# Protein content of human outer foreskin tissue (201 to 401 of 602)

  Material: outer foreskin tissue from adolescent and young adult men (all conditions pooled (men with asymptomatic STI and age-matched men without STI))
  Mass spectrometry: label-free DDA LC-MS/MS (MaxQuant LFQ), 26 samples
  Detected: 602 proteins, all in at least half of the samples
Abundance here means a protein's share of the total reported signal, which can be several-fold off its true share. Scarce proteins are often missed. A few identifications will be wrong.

| Rank | Gene | Protein | Amount (%) |
| --- | --- | --- | --- |
| 201 | GC | Vitamin D-binding protein | 0.061 |
| 202 | DBNL | Drebrin-like protein | 0.06 |
| 203 | TLN1 | Talin-1 | 0.059 |
| 204 | ANXA5 | Annexin A5 | 0.059 |
| 205 | PTBP1 | Polypyrimidine tract-binding protein 1 | 0.058 |
| 206 | VCP | Transitional endoplasmic reticulum ATPase | 0.058 |
| 207 | SH3BGRL3 | SH3 domain-binding glutamic acid-rich-like protein 3 | 0.058 |
| 208 | A0A0Q6JV46 |  | 0.057 |
| 209 | TRPM2 | Transient receptor potential cation channel subfamily M member 2 | 0.057 |
| 210 | SERPINB1 | Leukocyte elastase inhibitor | 0.057 |
| 211 | FUBP1 | Far upstream element-binding protein 1 | 0.057 |
| 212 | SFN | 14-3-3 protein sigma | 0.056 |
| 213 | HNRNPM | Heterogeneous nuclear ribonucleoprotein M | 0.055 |
| 214 | STIP1 | Stress-induced-phosphoprotein 1 | 0.054 |
| 215 | UQCRB | Cytochrome b-c1 complex subunit 7 | 0.054 |
| 216 | SOD1 | Superoxide dismutase [Cu-Zn] | 0.054 |
| 217 | CRIP2 | Cysteine-rich protein 2 | 0.054 |
| 218 | PRDX2 | Peroxiredoxin-2 | 0.053 |
| 219 | CAVIN3 | Caveolae-associated protein 3 | 0.053 |
| 220 | SERPINH1 | Serpin H1 | 0.053 |
| 221 | FTL | Ferritin light chain | 0.053 |
| 222 | SCP2 | Sterol carrier protein 2 | 0.053 |
| 223 | LGALS1 | Galectin-1 | 0.052 |
| 224 | SORBS2 | Sorbin and SH3 domain-containing protein 2 | 0.052 |
| 225 | LAMC1 | Laminin subunit gamma-1 | 0.051 |
| 226 | DBI | Acyl-CoA-binding protein | 0.051 |
| 227 | TPM1 | Tropomyosin alpha-1 chain | 0.051 |
| 228 | CAPZA1 | F-actin-capping protein subunit alpha-1 | 0.05 |
| 229 | NHERF1 | Na(+)/H(+) exchange regulatory cofactor NHE-RF1 | 0.05 |
| 230 | PDCD5 | Programmed cell death protein 5 | 0.05 |
| 231 | SARNP | SAP domain-containing ribonucleoprotein | 0.05 |
| 232 | PDLIM5 | PDZ and LIM domain protein 5 | 0.05 |
| 233 | ANP32A | Acidic leucine-rich nuclear phosphoprotein 32 family member A | 0.049 |
| 234 | PABPC1/PABPC3 | Polyadenylate-binding protein 1 | 0.049 |
| 235 | TPSAB1/TPSB2/TPSD1 | Tryptase alpha/beta-1 | 0.049 |
| 236 | HMGB2 | High mobility group protein B2 | 0.049 |
| 237 | F1RQP0 |  | 0.049 |
| 238 | PPP1R12A | Protein phosphatase 1 regulatory subunit 12A | 0.048 |
| 239 | DCTN2 | Dynactin subunit 2 | 0.047 |
| 240 | DPYSL3 | Dihydropyrimidinase-related protein 3 | 0.047 |
| 241 | RPS3A | Small ribosomal subunit protein eS1 | 0.046 |
| 242 | ATP5PO | ATP synthase peripheral stalk subunit OSCP, mitochondrial | 0.046 |
| 243 | SF3B2 | Splicing factor 3B subunit 2 | 0.046 |
| 244 | A0A101GCU4 |  | 0.045 |
| 245 | CYCS | Cytochrome c | 0.045 |
| 246 | CAVIN2 | Caveolae-associated protein 2 | 0.045 |
| 247 | DNAJC8 | DnaJ homolog subfamily C member 8 | 0.045 |
| 248 | ACAT1 | Acetyl-CoA acetyltransferase, mitochondrial | 0.045 |
| 249 | RPS21 | Small ribosomal subunit protein eS21 | 0.044 |
| 250 | CCDC124 | Coiled-coil domain-containing protein 124 | 0.044 |
| 251 | RCN1 | Reticulocalbin-1 | 0.044 |
| 252 | RPS6 | Small ribosomal subunit protein eS6 | 0.043 |
| 253 | RPS20 | Small ribosomal subunit protein uS10 | 0.043 |
| 254 | SNCG | Gamma-synuclein | 0.043 |
| 255 | NEDD8 | Ubiquitin-like protein NEDD8 | 0.042 |
| 256 | CDH13 | Cadherin-13 | 0.042 |
| 257 | SNCA | Alpha-synuclein | 0.042 |
| 258 | CDSN | Corneodesmosin | 0.042 |
| 259 | LMNB2 | Lamin-B2 | 0.042 |
| 260 | TNXB |  | 0.041 |
| 261 | RPS8 | Small ribosomal subunit protein eS8 | 0.041 |
| 262 | LIMA1 | LIM domain and actin-binding protein 1 | 0.041 |
| 263 | MSN | Moesin | 0.041 |
| 264 | S100A13 | Protein S100-A13 | 0.041 |
| 265 | Psip1 | PC4 and SFRS1-interacting protein | 0.04 |
| 266 | EDF1 | Endothelial differentiation-related factor 1 | 0.04 |
| 267 | EIF4B | Eukaryotic translation initiation factor 4B | 0.04 |
| 268 | RPL35 | Large ribosomal subunit protein uL29 | 0.039 |
| 269 | EIF5A | Eukaryotic translation initiation factor 5A-1 | 0.039 |
| 270 | RPS13 | Small ribosomal subunit protein uS15 | 0.038 |
| 271 | COL17A1 | Collagen alpha-1(XVII) chain | 0.038 |
| 272 | MDH1 | Malate dehydrogenase, cytoplasmic | 0.038 |
| 273 | HSPB6 | Heat shock protein beta-6 | 0.038 |
| 274 | PHB1 | Prohibitin 1 | 0.037 |
| 275 | AK2 | Adenylate kinase 2, mitochondrial | 0.037 |
| 276 | CSTB | Cystatin-B | 0.037 |
| 277 | RPL31 | Large ribosomal subunit protein eL31 | 0.037 |
| 278 | LAP3 | Cytosol aminopeptidase | 0.036 |
| 279 | A8K7N0 | Large ribosomal subunit protein eL14 | 0.036 |
| 280 | ILF3 | Interleukin enhancer-binding factor 3 | 0.036 |
| 281 | TKT | Transketolase | 0.036 |
| 282 | FLNC | Filamin-C | 0.036 |
| 283 | HSP90AB1 | Heat shock protein HSP 90-beta | 0.036 |
| 284 | BAG3 | BAG family molecular chaperone regulator 3 | 0.035 |
| 285 | PYCARD | Apoptosis-associated speck-like protein containing a CARD | 0.035 |
| 286 | KTN1 | Kinectin | 0.035 |
| 287 | CRYBG1 | Beta/gamma crystallin domain-containing protein 1 | 0.034 |
| 288 | EIF1/EIF1B | Eukaryotic translation initiation factor 1 | 0.034 |
| 289 | CDV3 | Protein CDV3 homolog | 0.034 |
| 290 | KGD4 | Alpha-ketoglutarate dehydrogenase component 4 | 0.034 |
| 291 | DNAJC9 | DnaJ homolog subfamily C member 9 | 0.034 |
| 292 | S100A10 | Protein S100-A10 | 0.034 |
| 293 | A1BG | Alpha-1B-glycoprotein | 0.034 |
| 294 | CASP14 | Caspase-14 | 0.034 |
| 295 | DMKN | Dermokine | 0.034 |
| 296 | RPS14 | Small ribosomal subunit protein uS11 | 0.034 |
| 297 | ITGB4 | Integrin beta-4 | 0.034 |
| 298 | HNRNPA0 | Heterogeneous nuclear ribonucleoprotein A0 | 0.034 |
| 299 | ATP5F1D | ATP synthase F(1) complex subunit delta, mitochondrial | 0.033 |
| 300 | RANBP1 | Ran-specific GTPase-activating protein | 0.033 |
| 301 | V6F9A3 |  | 0.033 |
| 302 | GPNMB | Transmembrane glycoprotein NMB | 0.033 |
| 303 | SERPINB5 | Serpin B5 | 0.032 |
| 304 | PKP3 | Plakophilin-3 | 0.032 |
| 305 | DSTN | Destrin | 0.031 |
| 306 | CLTB | Clathrin light chain B | 0.031 |
| 307 | MAPRE1 | Microtubule-associated protein RP/EB family member 1 | 0.031 |
| 308 | MAP1B | Microtubule-associated protein 1B | 0.031 |
| 309 | A0A087ZPR6 |  | 0.031 |
| 310 | CANX | Calnexin | 0.031 |
| 311 | PGAM1/PGAM4 | Phosphoglycerate mutase 1 | 0.031 |
| 312 | EWSR1 | RNA-binding protein EWS | 0.031 |
| 313 | DNAJB1 | DnaJ homolog subfamily B member 1 | 0.031 |
| 314 | RPL5 | Large ribosomal subunit protein uL18 | 0.03 |
| 315 | S100A11 | Protein S100-A11 | 0.03 |
| 316 | FAHD1 | Oxaloacetate tautomerase FAHD1, mitochondrial | 0.03 |
| 317 | FN1 | Fibronectin | 0.03 |
| 318 | EEF2 | Elongation factor 2 | 0.03 |
| 319 | CKB | Creatine kinase B-type | 0.029 |
| 320 | MRPL12 | Large ribosomal subunit protein bL12m | 0.029 |
| 321 | DCD | Dermcidin | 0.029 |
| 322 | PSMD4 | 26S proteasome non-ATPase regulatory subunit 4 | 0.029 |
| 323 | HSPA9 | Stress-70 protein, mitochondrial | 0.029 |
| 324 | CCDC6 | Coiled-coil domain-containing protein 6 | 0.029 |
| 325 | NAP1L1 | Nucleosome assembly protein 1-like 1 | 0.028 |
| 326 | HSPG2 | Basement membrane-specific heparan sulfate proteoglycan core protein | 0.028 |
| 327 | ZNF207 | BUB3-interacting and GLEBS motif-containing protein ZNF207 | 0.028 |
| 328 | PPIB | Peptidyl-prolyl cis-trans isomerase B | 0.028 |
| 329 | SPINK5 | Serine protease inhibitor Kazal-type 5 | 0.028 |
| 330 | RPL6 | Large ribosomal subunit protein eL6 | 0.028 |
| 331 | RPS2 | Small ribosomal subunit protein uS5 | 0.027 |
| 332 | NUCB2 | Nucleobindin-2 | 0.027 |
| 333 | XRCC6 | X-ray repair cross-complementing protein 6 | 0.027 |
| 334 | G3BP1 | Ras GTPase-activating protein-binding protein 1 | 0.027 |
| 335 | PCNP | PEST proteolytic signal-containing nuclear protein | 0.026 |
| 336 | HNRNPH1 | Heterogeneous nuclear ribonucleoprotein H | 0.025 |
| 337 | CAP1 | Adenylyl cyclase-associated protein 1 | 0.025 |
| 338 | LPP | Lipoma-preferred partner | 0.025 |
| 339 | RPS16 | Small ribosomal subunit protein uS9 | 0.025 |
| 340 | CRYAB | Alpha-crystallin B chain | 0.025 |
| 341 | CAT | Catalase | 0.025 |
| 342 | CLTA | Clathrin light chain A | 0.024 |
| 343 | RPL17 | Large ribosomal subunit protein uL22 | 0.024 |
| 344 | S100A7 | Protein S100-A7 | 0.024 |
| 345 | DPY30 | Protein dpy-30 homolog | 0.024 |
| 346 | BANF1 | Barrier-to-autointegration factor | 0.024 |
| 347 | EEA1 | Early endosome antigen 1 | 0.023 |
| 348 | HNRNPR | Heterogeneous nuclear ribonucleoprotein R | 0.023 |
| 349 | PDLIM2 | PDZ and LIM domain protein 2 | 0.023 |
| 350 | C1QBP | Complement component 1 Q subcomponent-binding protein, mitochondrial | 0.023 |
| 351 | S100A14 | Protein S100-A14 | 0.023 |
| 352 | PFDN2 | Prefoldin subunit 2 | 0.023 |
| 353 | EIF2S2 | Eukaryotic translation initiation factor 2 subunit 2 | 0.023 |
| 354 | SF1 | Splicing factor 1 | 0.023 |
| 355 | Q96DP0 | cDNA FLJ31479 fis, clone NT2NE2001634, moderately similar to NADH-UBIQUINONE OXIDOREDUCTASE 9 KD SUBUNIT | 0.023 |
| 356 | NENF | Neudesin | 0.023 |
| 357 | SERPINB6 | Serpin B6 | 0.023 |
| 358 | BAIAP2 | BAR/IMD domain-containing adapter protein 2 | 0.023 |
| 359 | NES | Nestin | 0.022 |
| 360 | IFI16 | Gamma-interferon-inducible protein 16 | 0.022 |
| 361 | SMTN | Smoothelin | 0.022 |
| 362 | TPR | Nucleoprotein TPR | 0.022 |
| 363 | CLU | Clusterin | 0.022 |
| 364 | ST13/ST13P4/ST13P5 | Hsc70-interacting protein | 0.022 |
| 365 | E2R4B0 |  | 0.022 |
| 366 | HNRNPDL | Heterogeneous nuclear ribonucleoprotein D-like | 0.022 |
| 367 | RRBP1 | Ribosome-binding protein 1 | 0.022 |
| 368 | ETFB | Electron transfer flavoprotein subunit beta | 0.022 |
| 369 | SAFB | Scaffold attachment factor B1 | 0.022 |
| 370 | CMPK1 | UMP-CMP kinase | 0.022 |
| 371 | DSC1 | Desmocollin-1 | 0.022 |
| 372 | DPYSL2 | Dihydropyrimidinase-related protein 2 | 0.022 |
| 373 | FTH1 | Ferritin heavy chain | 0.022 |
| 374 | TUBA1C/TUBA1B/TUBA1A/… | Tubulin alpha-1C chain | 0.021 |
| 375 | UBE2L3 | Ubiquitin-conjugating enzyme E2 L3 | 0.021 |
| 376 | CNN2 | Calponin-2 | 0.021 |
| 377 | TUBB | Tubulin beta chain | 0.021 |
| 378 | WASHC2C/WASHC2A | WASH complex subunit 2C | 0.021 |
| 379 | CKMT1A | Creatine kinase U-type, mitochondrial | 0.021 |
| 380 | MATR3 | Matrin-3 | 0.021 |
| 381 | RPL12 | Large ribosomal subunit protein uL11 | 0.02 |
| 382 | CHMP4A | Charged multivesicular body protein 4a | 0.02 |
| 383 | HEBP2 | Heme-binding protein 2 | 0.02 |
| 384 | DSG1 | Desmoglein-1 | 0.02 |
| 385 | TACC2 | TACC2 protein | 0.02 |
| 386 | CTSD | Cathepsin D | 0.02 |
| 387 | S100A4 | Protein S100-A4 | 0.02 |
| 388 | RPSA | Small ribosomal subunit protein uS2 | 0.02 |
| 389 | HPX | Hemopexin | 0.019 |
| 390 | SARG | Specifically androgen-regulated gene protein | 0.019 |
| 391 | S9XPV2 |  | 0.019 |
| 392 | RCN3 | Reticulocalbin-3 | 0.018 |
| 393 | LMNB1 | Lamin-B1 | 0.018 |
| 394 | CAPRIN1 | Caprin-1 | 0.018 |
| 395 | HDLBP | Vigilin | 0.018 |
| 396 | KRT2 | Keratin, type II cytoskeletal 2 epidermal | 0.018 |
| 397 | SRSF1 | Serine/arginine-rich splicing factor 1 | 0.018 |
| 398 | S100A16 | Protein S100-A16 | 0.018 |
| 399 | IQGAP1 | Ras GTPase-activating-like protein IQGAP1 | 0.018 |
| 400 | LAMB2 | Laminin subunit beta-2 | 0.018 |
| 401 | H1-1 | Histone H1.1 | 0.018 |